## Rattus norvegicus Ggnbp1 (Gametogenetin-binding protein 1)

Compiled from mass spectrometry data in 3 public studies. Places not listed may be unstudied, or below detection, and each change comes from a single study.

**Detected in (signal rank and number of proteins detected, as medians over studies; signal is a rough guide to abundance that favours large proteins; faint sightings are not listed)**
spermatids; rank 1200 of 4200 (1 study)
spermatocytes; rank 1300 of 4300 (1 study)
testis; rank 2400 of 4200 (2 studies, 1900 to 3000)